== Homo sapiens PTGFRN (Prostaglandin F2 receptor negative regulator) (entries 1 to 285 of 857) ==

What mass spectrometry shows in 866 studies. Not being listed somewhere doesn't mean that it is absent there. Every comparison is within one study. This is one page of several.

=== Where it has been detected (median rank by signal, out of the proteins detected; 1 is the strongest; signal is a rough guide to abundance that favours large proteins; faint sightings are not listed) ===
  IMR-90 cells [rank 190 of 7500 (1 study)]
  N/TERT-1 keratinocytes [rank 430 of 6900 (1 study)]
  KYSE-270 cells [rank 500 of 8300 (1 study)]
  proximal tubular epithelial cells [rank 440 of 6400 (1 study)]
  prostate cancer cells [rank 480 of 7100 (3 studies, 450 to 2700)]
  colon submucosa/wall [rank 370 of 3000 (1 study)]
  skin dermal-epidermal junction [rank 210 of 920 (1 study)]
  RERF-LC-KJ cells [rank 400 of 3300 (1 study)]
  mitral valve [rank 430 of 3000 (1 study)]
  right atrium [rank 610 of 5200 (2 studies, 560 to 670)]
  iPSC-derived cardioids [rank 610 of 4600 (1 study)]
  ReN-derived astrocytes [rank 440 of 2300 (1 study)]
  nasal mucosa [rank 580 of 4000 (1 study)]
  astrocytes (Homo sapiens with Human immunodeficiency virus 1 with Severe acute respiratory syndrome coronavirus 2) [rank 690 of 5600 (1 study)]
  WM239A cells [rank 820 of 7200 (1 study)]
  astrocytes (Homo sapiens with Severe acute respiratory syndrome coronavirus 2) [rank 740 of 5600 (1 study)]
  left atrium [rank 720 of 5300 (1 study)]
  midbrain organoids [rank 820 of 6300 (1 study)]
  cervical squamous cell carcinoma cells [rank 840 of 6300 (1 study)]
  iris [rank 560 of 2800 (1 study)]
  LS180 cells [rank 1100 of 11000 (1 study)]
  meningioma [rank 530 of 2100 (1 study)]
  HFFF2 cells [rank 940 of 6700 (1 study)]
  lentoid bodies [rank 1100 of 8700 (1 study)]
  LNCaP AI cells [rank 970 of 6700 (1 study)]
  myospheres [rank 590 of 2500 (1 study)]
  CHME3 cells [rank 740 of 3800 (1 study)]
  Hs 578T cells [rank 900 of 5600 (2 studies, 350 to 1500)]
  bronchial epithelial cells [rank 820 of 4600 (2 studies, 760 to 880)]
  synovial membrane [rank 1000 of 7000 (1 study)]
  U251 cells [rank 900 of 5400 (3 studies, 750 to 1500)]
  epidermal keratinocytes [rank 720 of 3400 (2 studies, 570 to 870)]
  diffuse intrinsic pontine glioma cells [rank 720 of 3300 (1 study)]
  fibroblastic foci [rank 560 of 2000 (2 studies, 380 to 740)]
  glioblastoma primary cells [rank 710 of 3200 (1 study)]
  aortic valve [rank 780 of 3800 (1 study)]
  colon organoids [rank 940 of 5400 (2 studies, 580 to 1300)]
  OE33 cells [rank 940 of 5500 (1 study)]
  SaOS-2 cells [rank 950 of 5400 (2 studies, 800 to 1100)]
  pancreatic tumor [rank 1100 of 7600 (3 studies, 1000 to 1900)]
  bronchial epithelial cells (Homo sapiens with Severe acute respiratory syndrome-related coronavirus) [rank 960 of 5400 (1 study)]
  tumor [rank 1000 of 6200 (1 study)]
  LPS141 cells [rank 1100 of 6600 (1 study)]
  epidermis [rank 670 of 2600 (1 study)]
  HBLAK cells [rank 650 of 2400 (1 study)]
  pancreatic stroma [rank 590 of 2000 (1 study)]
  NB1 cells [rank 1200 of 8300 (2 studies, 1200 to 1300)]
  cortical organoids [rank 930 of 4900 (3 studies, 710 to 1900)]
  colon goblet cells [rank 1100 of 6800 (1 study)]
  A431 cells [rank 1100 of 6200 (4 studies, 780 to 2100)]
  iPSC-derived retinal pigment epithelium [rank 1200 of 7600 (1 study)]
  pericytes (Homo sapiens with Severe acute respiratory syndrome coronavirus 2) [rank 1100 of 6500 (1 study)]
  iPSC-derived skeletal muscle cells [rank 480 of 1200 (1 study)]
  bronchial epithelial cells (Homo sapiens with Severe acute respiratory syndrome coronavirus 2) [rank 1000 of 5400 (1 study)]
  valve interstitial cells [rank 1200 of 7600 (1 study)]
  intestine [rank 710 of 2600 (1 study)]
  NCI-H838 cells [rank 790 of 3100 (1 study)]
  prefrontal cortex [rank 1300 of 8500 (1 study)]
  BT-20 cells [rank 1100 of 6000 (2 studies, 520 to 1700)]
  pancreas [rank 850 of 3600 (6 studies, 380 to 2400)]
  NCI-H1568 cells [rank 1200 of 7200 (1 study)]
  mesangial cells [rank 1200 of 6800 (1 study)]
  enteroids [rank 1100 of 6300 (1 study)]
  left atrial appendage [rank 680 of 2200 (1 study)]
  SW1710 cells [rank 730 of 2500 (1 study)]
  craniopharyngioma [rank 870 of 3600 (1 study)]
  retinal pigment epithelium [rank 1200 of 7100 (1 study)]
  PEO1 cells [rank 1100 of 6300 (1 study)]
  pancreatic neuroendocrine neoplasm [rank 1200 of 7000 (1 study)]
  stem cell-derived cardiomyocyte aggregates [rank 930 of 4000 (1 study)]
  A549-ACE2 cells [rank 1200 of 6300 (1 study)]
  right atrial appendage [rank 940 of 3900 (1 study)]
  nasal epithelium ALI culture [rank 980 of 4300 (1 study)]
  iPSC-derived cortical neurons [rank 1000 of 4600 (1 study)]
  3D bone model [rank 890 of 3300 (1 study)]
  pericytes (Homo sapiens with Human immunodeficiency virus 1 with Severe acute respiratory syndrome coronavirus 2) [rank 1200 of 6500 (1 study)]
  glioblastoma stem cells [rank 770 of 2500 (1 study)]
  SCaBER cells [rank 1200 of 5400 (1 study)]
  COR-L24 cells [rank 1500 of 8500 (1 study)]
  urothelial tumor cells [rank 970 of 3700 (1 study)]
  epidermis of skin equivalent [rank 960 of 3700 (1 study)]
  A549-ACE2 cells (Homo sapiens with Severe acute respiratory syndrome coronavirus 2) [rank 1300 of 6300 (1 study)]
  heart [rank 950 of 3500 (4 studies, 690 to 1200)]
  temporal artery [rank 1000 of 4200 (1 study)]
  SCC-25 cells [rank 920 of 3300 (1 study)]
  TT cells [rank 1400 of 8100 (1 study)]
  exocrine pancreas parenchyma [rank 800 of 2500 (1 study)]
  granulosa cells [rank 1000 of 4000 (4 studies, 760 to 1200)]
  iPSC-derived neural cells [rank 1500 of 8300 (1 study)]
  pericytes [rank 1300 of 6500 (1 study)]
  D283 Med cells [rank 1600 of 9600 (1 study)]
  colon [rank 1100 of 4400 (7 studies, 570 to 1600)]
  synovial fibroblasts [rank 1300 of 6000 (1 study)]
  GAMG cells [rank 1400 of 7000 (2 studies, 1200 to 1500)]
  nasal epithelium ALI culture (Homo sapiens with Severe acute respiratory syndrome coronavirus 2) [rank 1100 of 4300 (1 study)]
  glioblastoma cells [rank 1400 of 6800 (4 studies, 1200 to 2500)]
  OECM-1 cells [rank 1400 of 6700 (1 study)]
  SiHa cells (Homo sapiens with Human papillomavirus type 16) [rank 1100 of 3900 (1 study)]
  SK-MEL-28 cells [rank 1400 of 7000 (2 studies, 1400 to 1500)]
  olfactory mucosa [rank 990 of 3300 (1 study)]
  MCF7 and T47D cells [rank 1500 of 7400 (1 study)]
  HSMM-C3 cells [rank 1100 of 4100 (1 study)]
  anterior lens capsule [rank 1300 of 5500 (1 study)]
  patient-derived glioblastoma cells [rank 1100 of 4100 (1 study)]
  LNCaP cells [rank 1300 of 6000 (7 studies, 610 to 2800)]
  exocrine pancreas [rank 1300 of 5800 (2 studies, 830 to 1800)]
  bone marrow stromal stem cells [rank 1100 of 3700 (1 study)]
  BxPC-3 cells [rank 1000 of 3300 (3 studies, 1000 to 1200)]
  ovarian carcinoma [rank 1200 of 4400 (1 study)]
  NCI-H292 cells [rank 800 of 2000 (1 study)]
  pancreatic islets [rank 1400 of 5800 (2 studies, 710 to 2000)]
  SU.86.86 cells [rank 1600 of 7900 (1 study)]
  primary hepatocytes [rank 1300 of 5400 (2 studies, 1200 to 1400)]
  limbal epithelial stem cells [rank 1200 of 4100 (1 study)]
  breast [rank 1500 of 6600 (2 studies, 1200 to 1700)]
  right ventricle myocardium [rank 920 of 2600 (1 study)]
  HaCaT cells [rank 1500 of 7100 (4 studies, 1400 to 2500)]
  adrenal gland [rank 1400 of 6300 (3 studies, 680 to 1700)]
  pancreatic tumor stroma [rank 800 of 1900 (1 study)]
  iPSC-derived astrocytes (Homo sapiens with JC polyomavirus) [rank 1600 of 7600 (1 study)]
  KURAMOCHI cells [rank 1300 of 5100 (1 study)]
  muscle-tendon tissue [rank 1000 of 3000 (1 study)]
  liver spheroids [rank 1400 of 5900 (1 study)]
  OVCAR-3 cells [rank 1700 of 8700 (2 studies, 1600 to 1900)]
  Ishikawa cells [rank 1400 of 5400 (2 studies, 1000 to 1800)]
  RH36 cells [rank 1200 of 4300 (1 study)]
  melanoma [rank 1600 of 7300 (3 studies, 1600 to 3300)]
  HaCaT cells (Homo sapiens with Human alphaherpesvirus 1) [rank 1400 of 5800 (1 study)]
  transplanted colon organoids [rank 1300 of 4700 (1 study)]
  meninges [rank 1100 of 3100 (1 study)]
  urothelial tumoroids [rank 1200 of 3800 (1 study)]
  hippocampal graft (Homo sapiens with Mus musculus) [rank 1700 of 7600 (1 study)]
  rectal cancer [rank 1200 of 4000 (1 study)]
  interventricular septum [rank 1400 of 5400 (1 study)]
  A-498 cells [rank 1700 of 7400 (1 study)]
  differentiated neurons [rank 1100 of 3200 (1 study)]
  KM12L4a cells [rank 1500 of 5600 (1 study)]
  induced hepatocytes [rank 1500 of 5900 (1 study)]
  DAOY cells [rank 1500 of 5900 (2 studies, 1400 to 1700)]
  cardiac endothelial cells [rank 1800 of 8400 (1 study)]
  internal thoracic artery endothelial cells [rank 1100 of 3000 (1 study)]
  RD cells (Homo sapiens with Enterovirus A71) [rank 1000 of 2600 (1 study)]
  ovarian tumor [rank 1700 of 7300 (3 studies, 1700 to 3700)]
  left ventricle myocardium [rank 1100 of 2700 (2 studies, 880 to 1300)]
  thoracic aorta [rank 1700 of 6800 (1 study)]
  HK-2 cells (Homo sapiens with Severe acute respiratory syndrome coronavirus 2) [rank 1400 of 4300 (1 study)]
  DKFZ-BT66 cells [rank 1600 of 5700 (1 study)]
  A549-hACE2 cells [rank 1700 of 6700 (1 study)]
  skin [rank 1200 of 3400 (9 studies, middle half 1100 to 1400)]
  patient-derived tumoroids [rank 1700 of 6600 (1 study)]
  OKF6/TERT1 cells [rank 1300 of 4100 (1 study)]
  epithelium overlying fibroblastic foci [rank 1100 of 2500 (1 study)]
  A549-hACE2 cells (Homo sapiens with Severe acute respiratory syndrome coronavirus 2) [rank 1700 of 6700 (1 study)]
  temporal cortex [rank 1500 of 4800 (2 studies, 700 to 2200)]
  colorectal adenoma [rank 1500 of 5200 (2 studies, 1400 to 1700)]
  iPSC-derived astrocytes [rank 1700 of 6800 (4 studies, 900 to 3200)]
  HT-1080 cells [rank 1900 of 8200 (3 studies, 1600 to 2100)]
  mature scar [rank 800 of 1400 (1 study)]
  colorectal cancer organoids [rank 1700 of 6200 (3 studies, 1300 to 2100)]
  GP2d cells [rank 1700 of 6200 (1 study)]
  ovarian clear cell carcinoma cells [rank 1700 of 6100 (1 study)]
  heart left ventricle [rank 1800 of 6800 (2 studies, 1100 to 2400)]
  head and neck squamous cell carcinoma tumor [rank 2100 of 9200 (1 study)]
  appendix [rank 970 of 2000 (1 study)]
  451Lu cells [rank 1400 of 4000 (1 study)]
  KM12SM cells [rank 1800 of 6700 (1 study)]
  MCF10A cells [rank 1700 of 6000 (8 studies, middle half 1200 to 2000)]
  OV231 cells [rank 1900 of 7200 (1 study)]
  JHOC-5 cells [rank 1800 of 6900 (2 studies, 1000 to 2600)]
  myocardium [rank 1200 of 2800 (1 study)]
  alveolar type 2 epithelial cells [rank 1100 of 2600 (1 study)]
  oral squamous cell carcinoma [rank 1500 of 4600 (1 study)]
  dermal lymphatic endothelial cells [rank 1500 of 4600 (1 study)]
  cardiac microtissue [rank 1300 of 3300 (1 study)]
  Huh7 cells (Homo sapiens with SARS coronavirus) [rank 1800 of 6500 (1 study)]
  HGEK-16 gingival keratinocytes (Homo sapiens with Aggregatibacter actinomycetemcomitans) [rank 1300 of 3300 (1 study)]
  SQ20B cells [rank 1300 of 3200 (1 study)]
  honeycomb cyst airway [rank 1400 of 3500 (1 study)]
  giant cell tumor of bone cells [rank 1900 of 7000 (1 study)]
  U-87 MG cells [rank 1700 of 5200 (4 studies, 1200 to 2500)]
  pancreatic cancer cells [rank 1500 of 4000 (1 study)]
  bile duct [rank 1600 of 4600 (1 study)]
  PNT1A cells [rank 1700 of 5300 (1 study)]
  iPSC-derived dopaminergic neurons [rank 2200 of 8800 (1 study)]
  keratinocytes [rank 1500 of 4200 (4 studies, 900 to 2400)]
  OCI-AML3 cells [rank 1600 of 4300 (1 study)]
  DLD-1 cells [rank 1900 of 6600 (5 studies, 1600 to 2200)]
  dermal microvascular endothelial cells [rank 1900 of 6500 (1 study)]
  brain microvascular endothelial cells [rank 1700 of 4900 (5 studies, 1300 to 4300)]
  PC-3 cells [rank 2000 of 6900 (3 studies, 1100 to 6300)]
  MD55A3 cells [rank 2100 of 7700 (1 study)]
  colon cancer cells [rank 1900 of 6100 (1 study)]
  choroid plexus organoids [rank 2000 of 6300 (1 study)]
  1411H cells [rank 1100 of 2100 (1 study)]
  HGEK-16 gingival keratinocytes (Homo sapiens with Aggregatibacter aphrophilus) [rank 1400 of 3300 (1 study)]
  endometrium [rank 1600 of 4000 (1 study)]
  BPH1 cells [rank 980 of 1600 (1 study)]
  myotubes [rank 1500 of 3500 (2 studies, 990 to 1900)]
  pleura [rank 1900 of 5500 (1 study)]
  skin organoid epidermis [rank 2100 of 7100 (1 study)]
  urothelial cells [rank 2200 of 7500 (1 study)]
  liver endothelial cells [rank 2300 of 8400 (1 study)]
  breast tumor [rank 1700 of 4600 (5 studies, 960 to 3200)]
  thyroid gland [rank 1600 of 4100 (2 studies, 1500 to 1800)]
  glioma stem cells [rank 2100 of 7000 (3 studies, 1300 to 3300)]
  osteosarcoma cells [rank 2100 of 7100 (1 study)]
  MCF-7 cells [rank 2100 of 6400 (19 studies, middle half 1700 to 2900)]
  143B cells [rank 1700 of 4500 (1 study)]
  urothelial cells (Homo sapiens with BK polyomavirus) [rank 2200 of 7500 (1 study)]
  astrocytes [rank 1800 of 4800 (2 studies, 820 to 2800)]
  brain [rank 1800 of 4900 (4 studies, 1300 to 2200)]
  Caki-1 cells [rank 1200 of 2200 (1 study)]
  iPSC-derived cardiomyocytes [rank 2100 of 6300 (4 studies, 1300 to 3300)]
  A375 cells [rank 2000 of 5900 (12 studies, middle half 1700 to 2700)]
  perirhinal cortex [rank 1800 of 4900 (1 study)]
  colon mucosa [rank 1600 of 3700 (4 studies, 420 to 1900)]
  SNU-C5 cells (Homo sapiens with Escherichia coli) [rank 2500 of 9100 (1 study)]
  cerebral organoids [rank 2100 of 6500 (6 studies, 1600 to 2600)]
  LN-229 cells [rank 1400 of 2900 (1 study)]
  HGEK-16 gingival keratinocytes (Homo sapiens with Aggregatibacter aphrophilus with Aggregatibacter actinomycetemcomitans) [rank 1500 of 3300 (1 study)]
  HepaRG cells [rank 1300 of 2200 (1 study)]
  melanoma tumor [rank 1400 of 2700 (1 study)]
  differentiated neural progenitor cells [rank 2100 of 5900 (1 study)]
  induced neurons [rank 2200 of 7000 (4 studies, 1500 to 3800)]
  iPSC-derived endothelial cells [rank 2200 of 6700 (1 study)]
  HUVEC [rank 2300 of 7500 (4 studies, 1400 to 4000)]
  CA1 region of hippocampus [rank 2000 of 5300 (1 study)]
  SNU-C5 cells [rank 2400 of 8000 (1 study)]
  oral squamous cell carcinoma tissue [rank 1100 of 1700 (1 study)]
  podocytes [rank 1400 of 2900 (1 study)]
  endothelial colony forming cells [rank 2500 of 8300 (1 study)]
  iPSC-derived myoblasts [rank 2000 of 5700 (1 study)]
  hepatic stellate cells [rank 2200 of 6400 (1 study)]
  amnion [rank 1300 of 2100 (1 study)]
  HCT-15 cells [rank 2100 of 5900 (2 studies, 1400 to 2700)]
  occipital artery [rank 1800 of 4200 (1 study)]
  jejunal enteroids [rank 2200 of 6700 (1 study)]
  ARPE-19 cells [rank 2200 of 6600 (2 studies, 1900 to 2600)]
  RKO cells [rank 2400 of 7300 (3 studies, 2000 to 2900)]
  HGEK-16 gingival keratinocytes [rank 1500 of 3100 (1 study)]
  SW1463 cells [rank 2600 of 8600 (1 study)]
  SCC61 cells [rank 1600 of 3300 (1 study)]
  QH cells [rank 1700 of 3500 (1 study)]
  urine [rank 1300 of 2100 (6 studies, 460 to 1700)]
  Huh7 cells [rank 2400 of 7400 (7 studies, 2000 to 5300)]
  92-1 cells [rank 1500 of 2900 (1 study)]
  entorhinal cortex [rank 2000 of 4800 (1 study)]
  hepatocytes [rank 1800 of 4300 (6 studies, 1500 to 2400)]
  HCT116 cells [rank 2200 of 6000 (24 studies, middle half 1900 to 2400)]
  kidney endothelial cells [rank 2600 of 8500 (1 study)]
  Huh7 cells (Homo sapiens with MERS coronavirus) [rank 2300 of 6900 (1 study)]
  T47D cells [rank 2000 of 5200 (6 studies, 1600 to 3700)]
  dermal fibroblasts [rank 2200 of 5900 (3 studies, 2000 to 2400)]
  left ventricle [rank 2000 of 5000 (5 studies, 1000 to 2100)]
  DKFZ-BT40 cells [rank 2100 of 5600 (1 study)]
  RD cells [rank 2500 of 7700 (2 studies, 2300 to 2700)]
  HFE145 cells [rank 1400 of 2400 (1 study)]
  JSQ-3 cells [rank 1600 of 3300 (1 study)]
  cultured adipocytes [rank 2200 of 6000 (1 study)]
  KM12C cells [rank 2400 of 6800 (1 study)]
  umbilical vein endothelial cells [rank 2200 of 5900 (3 studies, 1700 to 3000)]
  NCI-H1975 cells [rank 2600 of 7900 (1 study)]
  1BR3-hTERT cells [rank 2500 of 7400 (1 study)]
  liver metastasis [rank 2500 of 7000 (1 study)]
  gastric cancer cell lines [rank 2600 of 7500 (1 study)]
  thyroid [rank 1300 of 1900 (1 study)]
  MDA-MB-468 cells [rank 2300 of 6200 (4 studies, 1100 to 2900)]
  UPMM3 cells [rank 1700 of 3200 (1 study)]
  esophageal epithelium [rank 1500 of 2500 (1 study)]
  cardiac fibroblasts [rank 1700 of 3200 (2 studies, 1600 to 1800)]
  small airway [rank 1500 of 2600 (1 study)]
  visceral adipose tissue [rank 1500 of 2500 (1 study)]
  HAP1 cells [rank 2600 of 7100 (10 studies, middle half 2200 to 3000)]
  HEK293 cells [rank 2500 of 6800 (37 studies, middle half 2000 to 2900)]
  MKN45 cells [rank 1500 of 2400 (1 study)]
  SW480 cells [rank 2500 of 6900 (7 studies, 1400 to 3500)]
  MFM223 and MDA-MB-231 cells [rank 2500 of 6900 (1 study)]
  RPTEC/TERT1 cells [rank 1900 of 4000 (1 study)]
  kidney [rank 2400 of 6400 (1 study)]
  RT-112 cells [rank 1600 of 2600 (1 study)]
  esophagus [rank 1800 of 3400 (5 studies, 880 to 2400)]
  H4 cells [rank 2200 of 5100 (1 study)]
  gingival fibroblasts (Homo sapiens with Human alphaherpesvirus 1) [rank 2200 of 5200 (1 study)]
  NCH82 cells [rank 1600 of 2600 (1 study)]
  colorectal tumor [rank 2200 of 5100 (4 studies, 2000 to 3300)]